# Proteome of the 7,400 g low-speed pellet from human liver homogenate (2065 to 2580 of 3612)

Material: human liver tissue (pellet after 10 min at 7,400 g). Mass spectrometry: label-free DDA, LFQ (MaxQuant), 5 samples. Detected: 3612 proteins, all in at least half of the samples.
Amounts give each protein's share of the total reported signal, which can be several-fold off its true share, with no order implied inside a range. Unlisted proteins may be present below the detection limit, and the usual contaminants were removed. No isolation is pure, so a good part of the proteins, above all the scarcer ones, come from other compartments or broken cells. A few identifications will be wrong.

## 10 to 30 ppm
Gene	Protein id	Known location
AAAS	Q9NRG9	nucleus and nuclear pore complex
ABCA8	O94911	cell membrane and basolateral cell membrane
ABCB6	Q9NP58	cell membrane and mitochondrion
ABHD11	Q8NFV4	mitochondrion
ABHD6	Q9BV23	late endosome membrane and lysosome
ABLIM1	O14639	cytoplasm and cytoskeleton
ACBD3	Q9H3P7	Golgi and mitochondrion
ACOT8	O14734	peroxisome
ACTL6A	O96019	nucleus
ADPGK	Q9BRR6	secreted
ADRM1	Q16186	cytoplasm and nucleus
AFMID	Q63HM1	cytoplasm and cytosol
AGMO	Q6ZNB7	endoplasmic reticulum
AGPAT2	O15120	endoplasmic reticulum
AGPAT5	Q9NUQ2	endoplasmic reticulum and nucleus
AHCYL1	O43865	endoplasmic reticulum and cytoplasm
AIF1	P55008	cytoplasm and cytoskeleton
AIMP1	Q12904	nucleus and cytoplasm
AIMP2	Q13155	cytoplasm and cytosol
AKAP1	Q92667	mitochondrion
ALG6	Q9Y672	endoplasmic reticulum
ANP32B	Q92688	nucleus and cytoplasm
ANXA9	O76027	
APOA4	P06727	secreted
APOO	Q9BUR5	mitochondrion and secreted
ARFGAP2	Q8N6H7	cytoplasm and Golgi
ARHGAP35	Q9NRY4	cytoplasm and cytoskeleton
ARHGEF12	Q9NZN5	cytoplasm and membrane
ARHGEF40	Q8TER5	cytoplasm
ARL1	P40616	Golgi and membrane
ARMC1	Q9NVT9	cytoplasm and mitochondrion
ARMC10	Q8N2F6	endoplasmic reticulum and mitochondrion
ARRB1	P49407	cytoplasm and nucleus
ARSD	P51689	lysosome
ARVCF	O00192	cell junction and adherens junction
ASCC3	Q8N3C0	nucleus and cytoplasm
ASMTL	O95671	
ASPG	Q86U10	
ASPN	Q9BXN1	secreted and extracellular space
ATIC	P31939	cytoplasm and cytosol
ATP13A1	Q9HD20	endoplasmic reticulum
ATP2B4	P23634	cell membrane and cell projection
ATP6V0A1	Q93050	cytoplasmic vesicle and clathrin-coated vesicle membrane
ATP6V1E1	P36543	apical cell membrane and cytoplasmic vesicle
ATPAF1	Q5TC12	mitochondrion
AUP1	Q9Y679	endoplasmic reticulum and lipid droplet
BAIAP2	Q9UQB8	cytoplasm and membrane
BAX	Q07812	mitochondrion and cytoplasm
BPI	P17213	secreted and cytoplasmic granule membrane
BPNT1	O95861	
BRIX1	Q8TDN6	nucleus and nucleolus
BZW2	Q9Y6E2	cytoplasm
C6	P13671	secreted and target cell membrane
C8A	P07357	secreted and target cell membrane
C8G	P07360	secreted and target cell membrane
CA14	Q9ULX7	membrane
CACYBP	Q9HB71	nucleus and cytoplasm
CADM1	Q9BY67	cell membrane and synapse
CAMP	P49913	secreted and vesicle
CAPN2	P17655	cytoplasm and cell membrane
CAPN7	Q9Y6W3	nucleus
CAVIN3	Q969G5	cytoplasm and membrane
CBX3	Q13185	nucleus
CCAR1	Q8IX12	cytoplasm and perinuclear region
CCDC22	O60826	endosome and cytoplasm
CD276	Q5ZPR3	membrane
CD47	Q08722	cell membrane
CD59	P13987	cell membrane and secreted
CD63	P08962	cell membrane and lysosome
CD99	P14209	membrane
CDV3	Q9UKY7	cytoplasm
CEP290	O15078	cytoplasm and cytoskeleton
CEPT1	Q9Y6K0	endoplasmic reticulum and nucleus
CERS4	Q9HA82	endoplasmic reticulum
CFHR1	Q03591	secreted
CFI	P05156	secreted and extracellular space
CHCHD2/CHCHD2P9	Q9Y6H1	nucleus and mitochondrion
CHMP1B	Q7LBR1	cytoplasm and cytosol
CHMP4B	Q9H444	cytoplasm and cytosol
CKAP5	Q14008	cytoplasm and cytoskeleton
CLDN1	O95832	cell junction and tight junction
CLRN3	Q8NCR9	membrane
CMC1	Q7Z7K0	mitochondrion
CNBP	P62633	nucleus and cytoplasm
CNIH1	O95406	endoplasmic reticulum and Golgi
CNOT1	A5YKK6	cytoplasm and p-body
CNPY3	Q9BT09	endoplasmic reticulum
COA4	Q9NYJ1	mitochondrion
COA6	Q5JTJ3	mitochondrion
COL5A1	P20908	secreted and extracellular space
COMMD9	Q9P000	nucleus and cytoplasmic vesicle
COPZ1	P61923	cytoplasm and Golgi
CORO7	P57737	Golgi and cytoplasmic vesicle
COX17	Q14061	mitochondrion and cytoplasm
CPQ	Q9Y646	endoplasmic reticulum and Golgi
CRK	P46108	cytoplasm and cell membrane
CSDE1	O75534	cytoplasm and stress granule
CSNK1A1	P48729	cytoplasm and cytoskeleton
CSNK2A1/CSNK2A3	P68400	nucleus
CSNK2B	P67870	nucleus
CSTF1	Q05048	nucleus
CTNNA2	P26232	cell membrane and cytoplasm
CTSF	Q9UBX1	lysosome
CTSS	P25774	lysosome and secreted
CYBC1	Q9BQA9	endoplasmic reticulum
CYP2C18	P33260	endoplasmic reticulum and microsome membrane
CYP2C19	P33261	endoplasmic reticulum and microsome membrane
CYP4F8	P98187	endoplasmic reticulum and microsome membrane
DAP	P51397	
DCAF11	Q8TEB1	
DDX21	Q9NR30	nucleus and nucleolus
DDX27	Q96GQ7	nucleus and nucleolus
DDX42	Q86XP3	cytoplasm and nucleus
DERA	Q9Y315	cytoplasm and cytoplasmic granule
DHRS2	Q13268	mitochondrion and nucleus
DHRSX	Q8N5I4	lipid droplet and secreted
DHX30	Q7L2E3	cytoplasm and mitochondrion
DIAPH2	O60879	cytoplasm and cytosol
DMAC1	Q96GE9	mitochondrion
DMAC2L	Q99766	mitochondrion
DPAGT1	Q9H3H5	endoplasmic reticulum
DPP3	Q9NY33	cytoplasm and cytosol
DPP9	Q86TI2	cytoplasm and cytosol
DSC2	Q02487	cell membrane and cell junction
DUSP3	P51452	nucleus and cytoplasm
DYNC1LI1	Q9Y6G9	cytoplasm and chromosome
DYNLRB1	Q9NP97	cytoplasm and cytoskeleton
ECM1	Q16610	secreted and extracellular space
EFR3A	Q14156	cell membrane and cytoplasm
EIF1/EIF1B	P41567	cytoplasm
EIF2A	Q9BY44	
EIF2AK2	P19525	cytoplasm and nucleus
EIF2B4	Q9UI10	cytoplasm and cytosol
EIF3G	O75821	cytoplasm and nucleus
EIF3I	Q13347	cytoplasm
EIF3J	O75822	cytoplasm
EIF4E	P06730	cytoplasm and p-body
EIF4G2	P78344	
ELOB	Q15370	nucleus
ELOC	Q15369	nucleus
ELOVL5	Q9NYP7	endoplasmic reticulum and cell projection
ENDOG	Q14249	mitochondrion
ENPEP	Q07075	cell membrane
ERMP1	Q7Z2K6	endoplasmic reticulum
ESYT2	A0FGR8	cell membrane and endoplasmic reticulum
ETFRF1	Q6IPR1	mitochondrion
ETNPPL	Q8TBG4	mitochondrion
EXOC2	Q96KP1	midbody and midbody ring
EXOC4	Q96A65	midbody and midbody ring
FAAH	O00519	endomembrane system and cytoplasm
FAM107B	Q9H098	
FAM210A	Q96ND0	membrane and mitochondrion
FAM210B	Q96KR6	mitochondrion
FAM8A1	Q9UBU6	membrane
FBLL1	A6NHQ2	nucleus and nucleolus
FLAD1	Q8NFF5	mitochondrion and cytoplasm
FOXRED1	Q96CU9	mitochondrion
FTSJ3	Q8IY81	nucleus and nucleolus
FUOM	A2VDF0	
FXR1	P51114	cytoplasm and cytoplasmic ribonucleoprotein granule
G3BP2	Q9UN86	cytoplasm and stress granule
GAK	O14976	cytoplasm and perinuclear region
GALNS	P34059	lysosome
GARS1	P41250	cytoplasm and cell projection
GBF1	Q92538	Golgi and endoplasmic reticulum
GBP1	P32455	cytoplasmic vesicle membrane and Golgi
GCK	P35557	cytoplasm and nucleus
GCKR	Q14397	cytoplasm and nucleus
GET3	O43681	cytoplasm and endoplasmic reticulum
GFER	P55789	mitochondrion and cytoplasm
GIPC2	Q8TF65	cytoplasm
GLRX3	O76003	cytoplasm and cytosol
GLRX5	Q86SX6	mitochondrion
GLUD2	P49448	mitochondrion
GMPPA	Q96IJ6	cytoplasm
GMPS	P49915	cytoplasm and cytosol
GNA13	Q14344	cell membrane and melanosome
GNAI1	P63096	nucleus and cytoplasm
GNAO1	P09471	cell membrane and membrane
GNAQ	P50148	cell membrane and Golgi
GNE	Q9Y223	cytoplasm and cytosol
GOLGA2	Q08379	Golgi and endoplasmic reticulum
GOLGB1	Q14789	Golgi
GOLIM4	O00461	Golgi and endosome membrane
GOLT1B	Q9Y3E0	Golgi
GPR89A/GPR89B	B7ZAQ6	Golgi
GRIPAP1	Q4V328	early endosome membrane and recycling endosome membrane
GSDMD	P57764	cytoplasm and cytosol
GSPT1	P15170	
GSS	P48637	
GSTP1	P09211	cytoplasm and mitochondrion
GTPBP4	Q9BZE4	nucleus and nucleolus
GYG2	O15488	cytoplasm and nucleus
H1-3	P16402	nucleus and chromosome
H2AC21	Q8IUE6	nucleus and chromosome
HBA2	G3V1N2	
HBS1L	Q9Y450	cytoplasm
HCCS	P53701	mitochondrion and membrane
HCFC1	P51610	cytoplasm and nucleus
HCLS1	P14317	membrane and cytoplasm
HDAC1	Q13547	nucleus
HEBP2	Q9Y5Z4	cytoplasm and mitochondrion
HIGD1A	Q9Y241	mitochondrion
HIGD2A	Q9BW72	mitochondrion
HMGN1	P05114	nucleus and cytoplasm
HPRT1	P00492	cytoplasm
HSBP1	O75506	nucleus
HSPA4	P34932	cytoplasm
IARS1	P41252	cytoplasm and cytosol
IDH3G	P51553	mitochondrion
IER3IP1	Q9Y5U9	endoplasmic reticulum
IFI16	Q16666	nucleus and cytoplasm
IFI30	P13284	secreted and lysosome
IGKV1-33/IGKV1D-33/IGKV1-17/…	P01594	secreted and cell membrane
IGKV1-5	P01602	secreted and cell membrane
IGKV4-1	P06312	secreted and cell membrane
IRGQ	Q8WZA9	lysosome and cytoplasmic vesicle
ISG15	P05161	cytoplasm and secreted
IST1	P53990	cytoplasmic vesicle and cytoplasm
JCHAIN	P01591	secreted
KARS1	Q15046	cytoplasm and cytosol
KDELR2/KDELR1	P33947	endoplasmic reticulum and Golgi
KDSR	Q06136	endoplasmic reticulum
KGD4	P82909	mitochondrion
KLKB1	P03952	secreted
KPNA1	P52294	cytoplasm and nucleus
KYNU	Q16719	cytoplasm and cytosol
LAMTOR1	Q6IAA8	lysosome and late endosome membrane
LANCL2	Q9NS86	nucleus and cytoplasm
LBP	P18428	secreted and cytoplasmic granule membrane
LCN2	P80188	secreted and cytoplasmic granule lumen
LDHB	P07195	cytoplasm and mitochondrion
LETMD1	Q6P1Q0	mitochondrion and nucleus
LGALS3	P17931	cytoplasm and nucleus
LGALS9	O00182	cytoplasm and nucleus
LIME1	A0A087WT39	
LIN7C	Q9NUP9	cell membrane and basolateral cell membrane
LIPC	P11150	secreted
LLGL2	Q6P1M3	cytoplasm
LPGAT1	Q92604	endoplasmic reticulum
LRRC40	Q9H9A6	
LRRFIP1	Q32MZ4	nucleus and cytoplasm
LSM8	O95777	nucleus
M6PR	P20645	lysosome
MACROH2A2	Q9P0M6	nucleus and chromosome
MAN2B1	O00754	lysosome
MEMO1	Q9Y316	
METAP2	P50579	cytoplasm
MGAT1	P26572	Golgi and cytoplasm
MICOS13	Q5XKP0	mitochondrion
MIOS	Q9NXC5	lysosome
MLXIPL	Q9NP71	nucleus
MMP9	P14780	secreted and extracellular space
MNDA	P41218	nucleus and cytoplasm
MPDZ	O75970	cell membrane and apical cell membrane
MRPL23	Q16540	mitochondrion
MRPL38	Q96DV4	mitochondrion
MRPL49	Q13405	mitochondrion
MRPS14	O60783	mitochondrion
MRPS27	Q92552	cytoplasm and mitochondrion
MSRA	Q9UJ68	mitochondrion and cytoplasm
MSRB2	Q9Y3D2	mitochondrion
MTM1	Q13496	cytoplasm and cell membrane
MYL9	P24844	cytoplasm and cytoskeleton
MYO1F	O00160	
NAGA	P17050	lysosome
NARS1	O43776	cytoplasm
NAT10	Q9H0A0	nucleus and nucleolus
NAXE	Q8NCW5	mitochondrion and secreted
NCBP1	Q09161	nucleus and cytoplasm
NDUFAF3	Q9BU61	nucleus and mitochondrion
NDUFAF4	Q9P032	mitochondrion and membrane
NDUFB2	O95178	mitochondrion
NECAP2	Q9NVZ3	cytoplasmic vesicle and clathrin-coated vesicle membrane
NFIA	Q12857	nucleus
NOP2	P46087	nucleus and nucleolus
NPEPPS	P55786	cytoplasm and cytosol
NPTN	Q9Y639	cell membrane and postsynaptic density
NQO2	P16083	cytoplasm
NTPCR	Q9BSD7	
NUDC	Q9Y266	cytoplasm and cytoskeleton
NUDT19	A8MXV4	peroxisome
NUP133	Q8WUM0	nucleus and nuclear pore complex
NUP62	P37198	nucleus and nuclear pore complex
NUP85	Q9BW27	nucleus and nuclear pore complex
OAS2	P29728	cytoplasm and perinuclear region
OAS3	Q9Y6K5	cytoplasm and nucleus
OMA1	Q96E52	mitochondrion
ORMDL3	Q8N138	endoplasmic reticulum
OSTF1	Q92882	cytoplasm
OXNAD1	Q96HP4	
OXSR1	O95747	cytoplasm
PAFAH1B1	P43034	cytoplasm and cytoskeleton
PAFAH2	Q99487	cytoplasm and membrane
PAK2	Q13177	cytoplasm and nucleus
PALMD	Q9NP74	cytoplasm and cell projection
PARS2	Q7L3T8	mitochondrion
PBXIP1	Q96AQ6	cytoplasm and cytoskeleton
PCYT1A	P49585	cytoplasm and cytosol
PDCD11	Q14690	nucleus and nucleolus
PDHX	O00330	mitochondrion
PDS5B	Q9NTI5	nucleus
PDXP	Q96GD0	cytoplasm and cytosol
PEF1	Q9UBV8	cytoplasm and endoplasmic reticulum
PELP1	Q8IZL8	nucleus and nucleolus
PEX11A	O75192	peroxisome
PEX19/DCAF8	P40855	cytoplasm and peroxisome
PEX5	P50542	cytoplasm and cytosol
PEX6	Q13608	cytoplasm and cytosol
PF4/PF4V1	P02776	secreted
PFKFB1	P16118	
PGLYRP2	Q96PD5	secreted and membrane
PGM3	O95394	
PHF5A	Q7RTV0	nucleus
PHKA2	P46019	cell membrane
PHYHD1	Q5SRE7	
PITPNB	P48739	Golgi and endoplasmic reticulum
PLA2G12B	Q9BX93	secreted
PLCG2	P16885	membrane raft
PLGRKT	Q9HBL7	cell membrane
PLIN1	O60240	endoplasmic reticulum and lipid droplet
PLIN3	O60664	lipid droplet and endosome membrane
PLRG1	O43660	nucleus
PLXNB1	O43157	cell membrane and secreted
POLDIP3	Q9BY77	nucleus and cytoplasm
POLG	P54098	mitochondrion
POLR2A	P24928	nucleus and cytoplasm
POLR2B	P30876	nucleus
PPCS	Q9HAB8	
PPP1CB	P62140	cytoplasm and nucleus
PPP1R12C	Q9BZL4	cytoplasm and cytoskeleton
PPP2R2A	P63151	
PREB	Q9HCU5	endoplasmic reticulum and nucleus
PRP4K	Q13523	nucleus and chromosome
PRPF31	Q8WWY3	nucleus and cajal body
PRPF4	O43172	nucleus
PRPF40A	O75400	nucleus
PRPSAP1	Q14558	
PSMB9	P28065	cytoplasm and nucleus
PSMC1	P62191	cytoplasm and nucleus
PSMC4	P43686	cytoplasm and nucleus
PSMD12	O00232	
PSMD7	P51665	
PSMD8	P48556	
PSPC1	Q8WXF1	nucleus and nucleolus
PTPN11	Q06124	cytoplasm and nucleus
PTPRF	P10586	membrane
PURB	Q96QR8	nucleus
PXDN	Q92626	secreted and extracellular space
PYM1	Q9BRP8	cytoplasm and nucleus
RAB27A	P51159	membrane and melanosome
RAB32	Q13637	mitochondrion and cytoplasmic vesicle
RAB5A	P20339	cell membrane and early endosome membrane
RAB8B	Q92930	cell membrane and cytoplasmic vesicle
RAD21	O60216	nucleus and chromosome
RANBP1	P43487	
RANBP2/RGPD5	P49792	nucleus and nuclear pore complex
RAP1B/RAP1BL	P61224	cell membrane and cytoplasm
RAPH1	Q70E73	cell membrane and cell projection
RBKS	Q9H477	cytoplasm and nucleus
RBM15	Q96T37	nucleus and nucleoplasm
RBM39	Q14498	nucleus
RBM42	Q9BTD8	nucleus and cytoplasm
RBP1	P09455	cytoplasm and lipid droplet
RDH10	Q8IZV5	microsome membrane and endoplasmic reticulum
RDH13	Q8NBN7	mitochondrion
RFTN1	Q14699	cell membrane and cytoplasm
RHOB	P62745	late endosome membrane and cell membrane
RHOC	P08134	cell membrane and cleavage furrow
RHOT1	Q8IXI2	mitochondrion
RILP	Q96NA2	late endosome membrane and lysosome
RMND1	Q9NWS8	mitochondrion
RNASE2	P10153	lysosome and cytoplasmic granule
RPRD1B	Q9NQG5	nucleus
RPS6KA3	P51812	nucleus and cytoplasm
RUSF1	Q96GQ5	membrane
RXRA	P19793	nucleus and cytoplasm
S100A11	P31949	cytoplasm and nucleus
S100A12	P80511	secreted and cytoplasm
S100A13	Q99584	cytoplasm and secreted
S100A4	P26447	secreted and nucleus
S100A6	P06703	nucleus and cytoplasm
SART1	O43290	nucleus
SCAMP2	O15127	Golgi and recycling endosome membrane
SCRN2	Q96FV2	
SDF2L1	Q9HCN8	endoplasmic reticulum
SDSL	Q96GA7	
SEH1L	Q96EE3	chromosome and centromere
SELENOF	O60613	endoplasmic reticulum
SEPHS1	P49903	cell membrane and nucleus
SEPTIN10	Q9P0V9	cytoplasm and cytoskeleton
SEPTIN6	Q14141	cytoplasm and cytoskeleton
SERPIND1	P05546	
SERPINF2	P08697	secreted
SF3A2	Q15428	nucleus
SF3B4	Q15427	nucleus
SF3B5	Q9BWJ5	nucleus
SFXN3	Q9BWM7	mitochondrion
SH3BGRL	O75368	cytoplasm and cytosol
SHFL	Q9NUL5	cytoplasm and nucleus
SLC19A3	Q9BZV2	membrane
SLC25A16	P16260	mitochondrion
SLC25A24	Q6NUK1	mitochondrion
SLC25A46	Q96AG3	mitochondrion
SLC27A4	Q6P1M0	endoplasmic reticulum
SLC29A1	Q99808	basolateral cell membrane and apical cell membrane
SLC2A1	P11166	cell membrane and melanosome
SLC30A1	Q9Y6M5	cell membrane and basolateral cell membrane
SLC30A7	Q8NEW0	Golgi and cytoplasmic vesicle
SLC31A1	O15431	cell membrane and early endosome membrane
SLC35A3	Q9Y2D2	Golgi
SLC35A4	L0R6Q1	mitochondrion
SLC39A11	Q8N1S5	cell membrane and nucleus
SLC39A5	Q6ZMH5	basolateral cell membrane
SLC3A2	P08195	apical cell membrane and cell membrane
SLC43A1	O75387	cell membrane and apical cell membrane
SLC67A1	Q96BI1	apical cell membrane
SLK	Q9H2G2	cytoplasm
SLTM	Q9NWH9	nucleus
SMARCA4	P51532	nucleus
SNRPB2	P08579	nucleus
SP100	P23497	nucleus and pml body
SPTBN5	Q9NRC6	cytoplasm and cytoskeleton
SQLE	Q14534	microsome membrane and endoplasmic reticulum
SRRM1	Q8IYB3	nucleus
SRRM2	Q9UQ35	nucleus
STAB2	Q8WWQ8	cell membrane and cytoplasm
STAT2	P52630	cytoplasm and nucleus
STAT5B/STAT5A	P51692	cytoplasm and nucleus
STEAP4	Q687X5	cell membrane and Golgi
STRAP	Q9Y3F4	cytoplasm and nucleus
STXBP3	O00186	cytoplasm and cytosol
SUGCT	Q9HAC7	mitochondrion
SULT1B1	O43704	cytoplasm
SUMO3	P55854	cytoplasm and nucleus
SYNGR2	O43760	cytoplasmic vesicle membrane and cytoplasmic vesicle
SYNPO	Q8N3V7	cytoplasm and cytoskeleton
SYNPO2	Q9UMS6	nucleus and cytoplasm
SYPL1	Q16563	cytoplasmic vesicle membrane and melanosome
TAOK3	Q9H2K8	cytoplasm and cell membrane
TAP1	Q03518	endoplasmic reticulum
TAP2	Q03519	endoplasmic reticulum
TAPBP	O15533	endoplasmic reticulum
TAPT1	Q6NXT6	cytoplasm and cytoskeleton
TBC1D17	Q9HA65	cytoplasmic vesicle and autophagosome
TBCA	O75347	cytoplasm and cytoskeleton
TCEA1	P23193	nucleus
TCEA3	O75764	nucleus
TCOF1	Q13428	nucleus and nucleolus
TFRC	P02786	cell membrane and melanosome
THBS1	P07996	secreted and cell surface
TIMM29	Q9BSF4	mitochondrion
TIMM9	Q9Y5J7	mitochondrion
TJP3	O95049	cell membrane and cell junction
TK2	O00142	mitochondrion
TMEM11	P17152	mitochondrion
TMEM120A	Q9BXJ8	cell membrane and nucleus
TMEM167A	Q8TBQ9	Golgi
TMEM177	Q53S58	mitochondrion
TMEM192	Q8IY95	lysosome and late endosome
TMEM208	Q9BTX3	endoplasmic reticulum
TMEM214	Q6NUQ4	endoplasmic reticulum
TMEM43	Q9BTV4	endoplasmic reticulum and nucleus
TMLHE	Q9NVH6	mitochondrion
TMTC3	Q6ZXV5	membrane and endoplasmic reticulum
TMUB1	Q9BVT8	membrane and postsynaptic cell membrane
TMX4	Q9H1E5	nucleus and endoplasmic reticulum
TNFAIP2	Q03169	
TNS2	Q63HR2	cell junction and focal adhesion
TNS3	Q68CZ2	cell junction and focal adhesion
TNXB	A0A087WWA5	
TOP2B	Q02880	nucleus and nucleolus
TOR1AIP2	Q8NFQ8	endoplasmic reticulum and nucleus
TPD52	P55327	
TPMT	P51580	cytoplasm
TRIOBP	Q9H2D6	nucleus and cytoplasm
TRIP6	Q15654	cytoplasm and cytoskeleton
TSN	Q15631	cytoplasm and nucleus
TSPAN9	O75954	membrane
TTLL12	Q14166	cytoplasm and midbody
TTN	Q8WZ42	cytoplasm and nucleus
TUBA1A/TUBA3E	Q71U36	cytoplasm and cytoskeleton
TWF1	Q12792	cytoplasm and cytoskeleton
TXLNA	P40222	
TXNDC12	O95881	endoplasmic reticulum
TXNL1	O43396	cytoplasm and nucleus
UBE2L3	P68036	nucleus and cytoplasm
UBE4A	Q14139	cytoplasm
UFC1	Q9Y3C8	
UNC45A	Q9H3U1	cytoplasm and perinuclear region
UQCR11	O14957	mitochondrion
USP14	P54578	cytoplasm and cell membrane
USP7	Q93009	nucleus and cytoplasm
UTP3	Q9NQZ2	nucleus and nucleolus
VAC14	Q08AM6	endosome membrane and microsome membrane
VASN	Q6EMK4	membrane and secreted
VAV2	P52735	
VNN1	O95497	cell membrane
VPS13A	Q96RL7	mitochondrion and endoplasmic reticulum
VPS26B	Q4G0F5	cytoplasm and membrane
VPS26C	O14972	endosome
VPS45	Q9NRW7	Golgi and endosome membrane
VPS4B	O75351	late endosome membrane
VPS52	Q8N1B4	Golgi and endosome membrane
WARS1	P23381	cytoplasm
WASHC4	Q2M389	early endosome
WASHC5	Q12768	cytoplasm and cytosol
WDR11	Q9BZH6	cytoplasm and cytoskeleton
WDR18	Q9BV38	nucleus and nucleolus
XPO1	O14980	cytoplasm and nucleus
XYLB	O75191	
YES1/FYN/SRC	P07947	cell membrane and cytoplasm
YTHDF3	Q7Z739	cytoplasm and cytosol
ZNF207	O43670	nucleus and chromosome
ZNF326	Q5BKZ1	nucleus
ZYX	Q15942	cytoplasm and cytoskeleton